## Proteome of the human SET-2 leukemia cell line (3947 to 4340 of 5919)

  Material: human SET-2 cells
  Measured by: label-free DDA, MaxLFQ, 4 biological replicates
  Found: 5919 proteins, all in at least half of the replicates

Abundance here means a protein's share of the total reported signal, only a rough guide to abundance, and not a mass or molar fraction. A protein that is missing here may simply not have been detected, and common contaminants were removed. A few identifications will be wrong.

symbol	name	abundance (ppm)
SCO2	Protein SCO2 homolog, mitochondrial	16
HSF1	Heat shock factor protein 1	16
XXYLT1	Xyloside xylosyltransferase 1	16
ORC4	Origin recognition complex subunit 4	16
EP400	E1A-binding protein p400	16
MTF2	Metal-response element-binding transcription factor 2	16
ACTR10	Actin-related protein 10	16
ARL2	ADP-ribosylation factor-like protein 2	16
TMEM69	Transmembrane protein 69	16
ZNF385A	Zinc finger protein 385A	16
CD226	CD226 antigen	16
NISCH	Nischarin	16
SERPINF1	Pigment epithelium-derived factor	16
CDC42BPB	Serine/threonine-protein kinase MRCK beta	16
TRIM26	Tripartite motif-containing protein 26	16
CFAP20	Cilia- and flagella-associated protein 20	16
USP16	Ubiquitin carboxyl-terminal hydrolase 16	16
ACTR8	Actin-related protein 8	16
GBP2	Guanylate-binding protein 2	16
CD46	Membrane cofactor protein	15
MGST3	Glutathione S-transferase 3, mitochondrial	15
TRAPPC6B	Trafficking protein particle complex subunit 6B	15
PMF1	Polyamine-modulated factor 1	15
RAI14	Ankycorbin	15
RXRB	Retinoic acid receptor RXR-beta	15
RSRC1	Serine/Arginine-related protein 53	15
GCSAML	Germinal center-associated signaling and motility-like protein	15
SLC43A3	Equilibrative nucleobase transporter 1	15
H7C417	CRAL-TRIO domain-containing protein	15
ASB9	Ankyrin repeat and SOCS box protein 9	15
CENPB	Major centromere autoantigen B	15
RCSD1	CapZ-interacting protein	15
CHMP5	Charged multivesicular body protein 5	15
GPATCH11	G patch domain-containing protein 11	15
ICAM1	Intercellular adhesion molecule 1	15
ERCC3	General transcription and DNA repair factor IIH helicase/translocase subunit XPB	15
GHITM	Growth hormone-inducible transmembrane protein	15
DSN1	Kinetochore-associated protein DSN1 homolog	15
DNPH1	5-hydroxymethyl-dUMP N-hydrolase	15
RABGGTB	Geranylgeranyl transferase type-2 subunit beta	15
DUSP3	Dual specificity protein phosphatase 3	15
GOLGA5	Golgin subfamily A member 5	15
MKRN2	E3 ubiquitin-protein ligase makorin-2	15
TFDP1	Transcription factor Dp-1	15
UBE2G2	Ubiquitin-conjugating enzyme E2 G2	15
NDUFB7	NADH dehydrogenase [ubiquinone] 1 beta subcomplex subunit 7	15
RRAGA/RRAGB	Ras-related GTP-binding protein A	15
MYD88	Myeloid differentiation primary response protein MyD88	15
MBD2	Methyl-CpG-binding domain protein 2	15
TIMM29	Mitochondrial import inner membrane translocase subunit Tim29	15
RAB13	Ras-related protein Rab-13	15
FAM3C	Protein FAM3C	15
MLST8	Target of rapamycin complex subunit LST8	15
FAM234A	Protein FAM234A	15
RFK	Riboflavin kinase	15
TAF6L	TAF6-like RNA polymerase II p300/CBP-associated factor-associated factor 65 kDa subunit 6L	15
ZNF830	Zinc finger protein 830	15
PCBD1	Pterin-4-alpha-carbinolamine dehydratase	15
UQCC2	Ubiquinol-cytochrome c reductase complex assembly factor 2	15
CLSPN	Claspin	15
CDS2	Phosphatidate cytidylyltransferase 2	15
RIC8A	Chaperone Ric-8A	15
ETNK1	Ethanolamine kinase 1	15
REXO4	RNA exonuclease 4	15
ATG4B	Cysteine protease ATG4B	15
UQCC1	Ubiquinol-cytochrome c reductase complex assembly factor 1	15
AFG2B	ATPase family gene 2 protein homolog B	15
RALGAPA2	Ral GTPase-activating protein subunit alpha-2	15
OSBPL1A	Oxysterol-binding protein-related protein 1	15
LRWD1	Leucine-rich repeat and WD repeat-containing protein 1	15
UTP11	Probable U3 small nucleolar RNA-associated protein 11	15
TIMM21	Mitochondrial import inner membrane translocase subunit Tim21	15
NDUFB1	NADH dehydrogenase [ubiquinone] 1 beta subcomplex subunit 1	15
LYPLAL1	Lysophospholipase-like protein 1	15
ABT1	Activator of basal transcription 1	15
ECD	Protein ecdysoneless homolog	15
PLEKHA2	Pleckstrin homology domain-containing family A member 2	15
CGAS	Cyclic GMP-AMP synthase	15
SNX15	Sorting nexin-15	15
COG1	Conserved oligomeric Golgi complex subunit 1	15
ME3	NADP-dependent malic enzyme, mitochondrial	15
VAMP4	Vesicle-associated membrane protein 4	15
TBC1D22A	TBC1 domain family member 22A	15
USP3	Ubiquitin carboxyl-terminal hydrolase 3	15
ATP11C	Phospholipid-transporting ATPase IG	15
EMC2	ER membrane protein complex subunit 2	15
CLP1	Polyribonucleotide 5'-hydroxyl-kinase Clp1	15
EDEM3	ER degradation-enhancing alpha-mannosidase-like protein 3	15
HLA-DPA1	HLA class II histocompatibility antigen, DP alpha 1 chain	15
POFUT2	GDP-fucose protein O-fucosyltransferase 2	15
ERI1	3'-5' exoribonuclease 1	15
DPP9	Dipeptidyl peptidase 9	15
UBE3C	Ubiquitin-protein ligase E3C	15
COQ6	Ubiquinone biosynthesis monooxygenase COQ6, mitochondrial	15
SNX17	Sorting nexin-17	15
COG4	Conserved oligomeric Golgi complex subunit 4	15
TMX4	Thioredoxin-related transmembrane protein 4	15
TRIM65	E3 ubiquitin-protein ligase TRIM65	15
EHHADH	Peroxisomal bifunctional enzyme	15
RCOR3	REST corepressor 3	15
LAGE3	EKC/KEOPS complex subunit LAGE3	15
HMCES	Abasic site processing protein HMCES	14
TAF2	Transcription initiation factor TFIID subunit 2	14
FBXO22	F-box only protein 22	14
TRUB1	Pseudouridylate synthase TRUB1	14
CIT	Citron Rho-interacting kinase	14
TBC1D24	TBC1 domain family member 24	14
POLR3D	DNA-directed RNA polymerase III subunit RPC4	14
MARCHF5	E3 ubiquitin-protein ligase MARCHF5	14
KDM3A	Lysine-specific demethylase 3A	14
GINS4	DNA replication complex GINS protein SLD5	14
ABCD1	ATP-binding cassette sub-family D member 1	14
CARD16	Caspase recruitment domain-containing protein 16	14
MMAB	Corrinoid adenosyltransferase MMAB	14
HBQ1	Hemoglobin subunit theta-1	14
AFG1L	AFG1-like ATPase	14
SIPA1L1	Signal-induced proliferation-associated 1-like protein 1	14
AURKA	Aurora kinase A	14
MGME1	Mitochondrial genome maintenance exonuclease 1	14
LPCAT1	Lysophosphatidylcholine acyltransferase 1	14
RAB38	Ras-related protein Rab-38	14
GTSE1	G2 and S phase-expressed protein 1	14
FOXP1	Forkhead box protein P1	14
PATZ1	POZ-, AT hook-, and zinc finger-containing protein 1	14
RIOX2	Ribosomal oxygenase 2	14
GDPD1	Lysophospholipase D GDPD1	14
TMT1A	Thiol S-methyltransferase TMT1A	14
NRBF2	Nuclear receptor-binding factor 2	14
SPATS2	Spermatogenesis-associated serine-rich protein 2	14
NSUN5	28S rRNA (cytosine-C(5))-methyltransferase	14
SERPINB10	Serpin B10	14
SPTBN2	Spectrin beta chain, non-erythrocytic 2	14
NOA1	Nitric oxide-associated protein 1	14
HMGCL	Hydroxymethylglutaryl-CoA lyase, mitochondrial	14
SETD7	Histone-lysine N-methyltransferase SETD7	14
CBLL1	E3 ubiquitin-protein ligase Hakai	14
ASCC1	Activating signal cointegrator 1 complex subunit 1	14
EML2	Echinoderm microtubule-associated protein-like 2	14
RIPOR1	Rho family-interacting cell polarization regulator 1	14
PPP1R21	Protein phosphatase 1 regulatory subunit 21	14
AP1G2	AP-1 complex subunit gamma-like 2	14
RABGEF1	Rab5 GDP/GTP exchange factor	14
SLC35B2	Adenosine 3'-phospho 5'-phosphosulfate transporter 1	14
MICOS13	MICOS complex subunit MIC13	14
VMP1	Vacuole membrane protein 1	14
NCOA2	Nuclear receptor coactivator 2	14
CD84	SLAM family member 5	14
UBE2R2	Ubiquitin-conjugating enzyme E2 R2	14
COX7A2L	Cytochrome c oxidase subunit 7A2-like, mitochondrial	14
TMEM205	Transmembrane protein 205	14
NEDD4L	E3 ubiquitin-protein ligase NEDD4-like	14
SCAP	Sterol regulatory element-binding protein cleavage-activating protein	14
MVK	Mevalonate kinase	14
FAM20B	Glycosaminoglycan xylosylkinase	14
KCNAB2	Voltage-gated potassium channel subunit beta-2	14
EFR3A	Protein EFR3 homolog A	14
MORF4L2	Mortality factor 4-like protein 2	14
LMAN2L	VIP36-like protein	14
BUD23	18S rRNA (guanine-N(7))-methyltransferase	14
LIPA	Lysosomal acid lipase/cholesteryl ester hydrolase	14
TBCC	Tubulin-specific chaperone C	14
PNISR	Arginine/serine-rich protein PNISR	14
AAR2	Protein AAR2 homolog	14
UFSP2	Ufm1-specific protease 2	14
NIT1	Deaminated glutathione amidase	14
STK39	STE20/SPS1-related proline-alanine-rich protein kinase	14
ATP1A3	Sodium/potassium-transporting ATPase subunit alpha-3	14
CPSF4	Cleavage and polyadenylation specificity factor subunit 4	14
APAF1	Apoptotic protease-activating factor 1	14
HDGFL3	Hepatoma-derived growth factor-related protein 3	14
PPP2R5A	Serine/threonine-protein phosphatase 2A 56 kDa regulatory subunit alpha isoform	14
SLC35F6	Solute carrier family 35 member F6	14
WDR76	WD repeat-containing protein 76	14
PLOD2	Procollagen-lysine,2-oxoglutarate 5-dioxygenase 2	14
COMMD10	COMM domain-containing protein 10	14
GATD1	Glutamine amidotransferase-like class 1 domain-containing protein 1	14
FIBP	Acidic fibroblast growth factor intracellular-binding protein	14
CD55	Complement decay-accelerating factor	14
RENBP	N-acylglucosamine 2-epimerase	14
MGA	MAX gene-associated protein	14
XPO6	Exportin-6	14
CYBRD1	Plasma membrane ascorbate-dependent reductase CYBRD1	14
MYL6B	Myosin light chain 6B	14
EP300	Histone acetyltransferase p300	14
CASP1	Caspase-1	14
SYTL4	Synaptotagmin-like protein 4	14
ITM2B	Integral membrane protein 2B	14
CAMK1	Calcium/calmodulin-dependent protein kinase type 1	14
INTS10	Integrator complex subunit 10	14
SASS6	Spindle assembly abnormal protein 6 homolog	14
GCC2	GRIP and coiled-coil domain-containing protein 2	14
STX18	Syntaxin-18	14
FAM241A	Uncharacterized protein FAM241A	14
TMBIM6	Bax inhibitor 1	13
GRN	Progranulin	13
RABEPK	Rab9 effector protein with kelch motifs	13
RPP40	Ribonuclease P protein subunit p40	13
USP28	Ubiquitin carboxyl-terminal hydrolase 28	13
NSRP1	Nuclear speckle splicing regulatory protein 1	13
CDH1	Cadherin-1	13
CHMP3	Charged multivesicular body protein 3	13
TRAPPC11	Trafficking protein particle complex subunit 11	13
SLU7	Pre-mRNA-splicing factor SLU7	13
IFT25	Intraflagellar transport protein 25 homolog	13
COG6	Conserved oligomeric Golgi complex subunit 6	13
ALG11	GDP-Man:Man(3)GlcNAc(2)-PP-Dol alpha-1,2-mannosyltransferase	13
SMG8	Nonsense-mediated mRNA decay factor SMG8	13
SHPK	Sedoheptulokinase	13
TBC1D10B	TBC1 domain family member 10B	13
PDCL	Phosducin-like protein	13
CTSW	Cathepsin W	13
CDYL	Chromodomain Y-like protein	13
NSD3	Histone-lysine N-methyltransferase NSD3	13
TUBGCP4	Gamma-tubulin complex component 4	13
CIAO3	Cytosolic iron-sulfur assembly component 3	13
TOLLIP	Toll-interacting protein	13
CTBS	Di-N-acetylchitobiase	13
TMEM209	Transmembrane protein 209	13
PLSCR1	Phospholipid scramblase 1	13
CHRAC1	Chromatin accessibility complex protein 1	13
MAP4K5	Mitogen-activated protein kinase kinase kinase kinase 5	13
ORMDL1	ORM1-like protein 1	13
MICU2	Calcium uptake protein 2, mitochondrial	13
ANAPC5	Anaphase-promoting complex subunit 5	13
DGKZ	Diacylglycerol kinase zeta	13
GABARAP	Gamma-aminobutyric acid receptor-associated protein	13
BSDC1	BSD domain-containing protein 1	13
DHRS4	Dehydrogenase/reductase SDR family member 4	13
NDRG2	Protein NDRG2	13
NAA20	N-alpha-acetyltransferase 20	13
CKAP2L	Cytoskeleton-associated protein 2-like	13
MICALL2	MICAL-like protein 2	13
PDRG1	p53 and DNA damage-regulated protein 1	13
NCOA7	Nuclear receptor coactivator 7	13
SPAG5	Sperm-associated antigen 5	13
TJP2	Tight junction protein 2	13
NCKIPSD	NCK-interacting protein with SH3 domain	13
CCM2	Cerebral cavernous malformations 2 protein	13
HOMER1	Homer protein homolog 1	13
QRSL1	Glutamyl-tRNA(Gln) amidotransferase subunit A, mitochondrial	13
LRIF1	Ligand-dependent nuclear receptor-interacting factor 1	13
STAP1	Signal-transducing adaptor protein 1	13
DST	Dystonin	13
RIMOC1	RAB7A-interacting MON1-CCZ1 complex subunit 1	13
GLE1	mRNA export factor GLE1	13
HDDC3	Guanosine-3',5'-bis(diphosphate) 3'-pyrophosphohydrolase MESH1	13
CRELD2	Protein disulfide isomerase CRELD2	13
PRRC2B	Protein PRRC2B	13
ELL	RNA polymerase II elongation factor ELL	13
PRORP	Mitochondrial ribonuclease P catalytic subunit	13
APOBEC3G	DNA dC->dU-editing enzyme APOBEC-3G	13
WASF1	Actin-binding protein WASF1	13
AAK1	AP2-associated protein kinase 1	13
CIAO2A	Cytosolic iron-sulfur assembly component 2A	13
AKT2	RAC-beta serine/threonine-protein kinase	13
SP3	Transcription factor Sp3	13
RNASEL	2-5A-dependent ribonuclease	13
FAR1	Fatty acyl-CoA reductase 1	13
MEF2D	Myocyte-specific enhancer factor 2D	13
MT-CO3	Cytochrome c oxidase subunit 3	13
RTN2	Reticulon-2	13
HIGD2A	HIG1 domain family member 2A, mitochondrial	13
USF1	Upstream stimulatory factor 1	13
TRABD	TraB domain-containing protein	13
VARS2	Valine--tRNA ligase, mitochondrial	13
MAP4K2	Mitogen-activated protein kinase kinase kinase kinase 2	13
AIDA	Axin interactor, dorsalization-associated protein	13
XPNPEP3	Xaa-Pro aminopeptidase 3	13
PURA	Transcriptional activator protein Pur-alpha	13
MRPL21	Large ribosomal subunit protein bL21m	13
CDC20	Cell division cycle protein 20 homolog	13
IRAK4	Interleukin-1 receptor-associated kinase 4	13
IFT27	Intraflagellar transport protein 27 homolog	13
RBM38/RBM24	RNA-binding protein 38	13
PDP1	[Pyruvate dehydrogenase [acetyl-transferring]]-phosphatase 1, mitochondrial	13
EPDR1	Mammalian ependymin-related protein 1	13
SAP30	Histone deacetylase complex subunit SAP30	13
CYP20A1	Cytochrome P450 20A1	13
TTI2	TELO2-interacting protein 2	13
FDX2	Ferredoxin-2, mitochondrial	13
RAD18	E3 ubiquitin-protein ligase RAD18	13
ATG16L1	Autophagy-related protein 16-1	13
FAM32A	Protein FAM32A	13
MAP3K5	Mitogen-activated protein kinase kinase kinase 5	13
UBXN6	UBX domain-containing protein 6	13
SPIN1	Spindlin-1	13
FBXO30	F-box only protein 30	13
GEMIN8	Gem-associated protein 8	13
CTTNBP2NL	CTTNBP2 N-terminal-like protein	13
IDH3G	Isocitrate dehydrogenase [NAD] subunit gamma, mitochondrial	13
FUCA2	Plasma alpha-L-fucosidase	13
MCAM	Cell surface glycoprotein MUC18	13
PPP6R2	Serine/threonine-protein phosphatase 6 regulatory subunit 2	13
PRC1	Protein regulator of cytokinesis 1	13
PNKD	Probable thioesterase PNKD	12
CCDC97	Coiled-coil domain-containing protein 97	12
APOOL	MICOS complex subunit MIC27	12
ARL15	ADP-ribosylation factor-like protein 15	12
KIF14	Kinesin-like protein KIF14	12
MAGI1	Membrane-associated guanylate kinase, WW and PDZ domain-containing protein 1	12
MYB	Transcriptional activator Myb	12
OMA1	Metalloendopeptidase OMA1, mitochondrial	12
DENND4B	DENN domain-containing protein 4B	12
GCOM1	DNA-directed RNA polymerase II subunit GRINL1A	12
LAMTOR2	Ragulator complex protein LAMTOR2	12
CWF19L2	CWF19-like protein 2	12
ARID4B	AT-rich interactive domain-containing protein 4B	12
SLC38A5	Sodium-coupled neutral amino acid transporter 5	12
MIF4GD	MIF4G domain-containing protein	12
DNASE2	Deoxyribonuclease-2-alpha	12
NDUFB8	NADH dehydrogenase [ubiquinone] 1 beta subcomplex subunit 8, mitochondrial	12
ULK3	Serine/threonine-protein kinase ULK3	12
TOR1B	Torsin-1B	12
ALDH1B1	Aldehyde dehydrogenase X, mitochondrial	12
GRK6	G protein-coupled receptor kinase 6	12
TMEM106B	Transmembrane protein 106B	12
SPNS1	Protein spinster homolog 1	12
OTUD4	OTU domain-containing protein 4	12
PIK3CG	Phosphatidylinositol 4,5-bisphosphate 3-kinase catalytic subunit gamma isoform	12
ARHGEF12	Rho guanine nucleotide exchange factor 12	12
R3HDM1	R3H domain-containing protein 1	12
ATAD2B	ATPase family AAA domain-containing protein 2B	12
TMEM164	Transmembrane protein 164	12
GTF2H2/GTF2H2C	General transcription factor IIH subunit 2	12
AGTRAP	Type-1 angiotensin II receptor-associated protein	12
WDR89	WD repeat-containing protein 89	12
ERGIC2	Endoplasmic reticulum-Golgi intermediate compartment protein 2	12
GNE	Bifunctional UDP-N-acetylglucosamine 2-epimerase/N-acetylmannosamine kinase	12
PHF8	Histone lysine demethylase PHF8	12
ZNF592	Zinc finger protein 592	12
AFTPH	Aftiphilin	12
GTF2H1	General transcription factor IIH subunit 1	12
RSBN1	Lysine-specific demethylase 9	12
ATF7IP	Activating transcription factor 7-interacting protein 1	12
EXOSC1	Exosome complex component CSL4	12
UTP23	rRNA-processing protein UTP23 homolog	12
SRGN	Serglycin	12
TRIM5	Tripartite motif-containing protein 5	12
CEP55	Centrosomal protein of 55 kDa	12
TTF2	Transcription termination factor 2	12
RWDD1	RWD domain-containing protein 1	12
PRR3	Proline-rich protein 3	12
FAM98A	Protein FAM98A	12
PPT2	Lysosomal thioesterase PPT2	12
MRPL22	Large ribosomal subunit protein uL22m	12
PIK3C2A	Phosphatidylinositol 4-phosphate 3-kinase C2 domain-containing subunit alpha	12
EPG5	Ectopic P granules protein 5 homolog	12
YTHDC2	3'-5' RNA helicase YTHDC2	12
SMTN	Smoothelin	12
TNIP1	TNFAIP3-interacting protein 1	12
OPTN	Optineurin	12
CRACR2A	EF-hand calcium-binding domain-containing protein 4B	12
STXBP1	Syntaxin-binding protein 1	12
WARS2	Tryptophan--tRNA ligase, mitochondrial	12
CPNE2	Copine-2	12
PTGR2	Prostaglandin reductase 2	12
CLK3	Dual specificity protein kinase CLK3	12
CCNL1	Cyclin-L1	12
ZWILCH	Protein zwilch homolog	12
RWDD4	RWD domain-containing protein 4	12
TDRKH	Tudor and KH domain-containing protein	12
PHACTR4	Phosphatase and actin regulator 4	12
CDH2	Cadherin-2	12
MNAT1	CDK-activating kinase assembly factor MAT1	12
CDK7	Cyclin-dependent kinase 7	12
PIP4K2B	Phosphatidylinositol 5-phosphate 4-kinase type-2 beta	12
SLC44A2	Choline transporter-like protein 2	12
TRAPPC12	Trafficking protein particle complex subunit 12	12
INTS11	Integrator complex subunit 11	12
KIF20A	Kinesin-like protein KIF20A	12
CCDC134	Coiled-coil domain-containing protein 134	12
ARAF	Serine/threonine-protein kinase A-Raf	12
ARPC1A	Actin-related protein 2/3 complex subunit 1A	12
CEP85	Centrosomal protein of 85 kDa	12
MT-ATP8	ATP synthase F(0) complex subunit 8	12
HINT3	Adenosine 5'-monophosphoramidase HINT3	12
ZNF281	Zinc finger protein 281	12
MIS12	Protein MIS12 homolog	12
GON7	EKC/KEOPS complex subunit GON7	12
DNAAF10	Dynein axonemal assembly factor 10	12
ACOT8	Acyl-coenzyme A thioesterase 8	12
ABHD12	Lysophosphatidylserine lipase ABHD12	12
SMN1	Survival motor neuron protein	12
FAM91A1	Protein FAM91A1	12
GEMIN6	Gem-associated protein 6	12
POMK	Protein O-mannose kinase	12
HAUS1	HAUS augmin-like complex subunit 1	12
ZFYVE19	Abscission/NoCut checkpoint regulator	12
RALBP1	RalA-binding protein 1	12
RIDA	2-iminobutanoate/2-iminopropanoate deaminase	12
BST1	ADP-ribosyl cyclase/cyclic ADP-ribose hydrolase 2	12
ADARB1	Double-stranded RNA-specific editase 1	12
SMG9	Nonsense-mediated mRNA decay factor SMG9	12
MICAL2	[F-actin]-monooxygenase MICAL2	12